**tag – DNA-3-methyladenine glycosylase 1, Escherichia coli**

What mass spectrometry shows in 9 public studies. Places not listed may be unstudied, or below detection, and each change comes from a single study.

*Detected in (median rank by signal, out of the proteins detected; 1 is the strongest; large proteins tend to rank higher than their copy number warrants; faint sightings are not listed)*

- cultured cells; rank 1300 of 2200 (5 studies, 680 to 1500)
- biofilm; rank 1600 of 2400 (1 study)

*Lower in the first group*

- Escherichia coli K-12 cells; editing-deficient IleRS vs wild-type IleRS, both with clpB deletion and valine added: 1.7-fold (n=4)
- Escherichia coli K-12 cells; editing-deficient IleRS vs wild-type IleRS, both with clpB deletion and norvaline added: 1.6-fold (n=4)
- Escherichia coli K-12 cells; valine added vs no addition, editing-deficient IleRS with clpB deletion: 1.7-fold (n=4)
- Escherichia coli K-12 cells; norvaline added vs no addition, editing-deficient IleRS with clpB deletion: 2.3-fold (n=4); this study has 2 more such comparisons
- Escherichia coli K-12 DH5α cells grown in M9LB medium; early stationary phase vs exponential phase: 1.9-fold (n=3)

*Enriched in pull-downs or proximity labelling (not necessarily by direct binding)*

- anti-FLAG pull-downs from Escherichia coli K12 lysate with TEV elution; RpoB-SPA pull-down vs untagged K12 mock pull-down: quantified only in RpoB bait (n=3, technical repeats)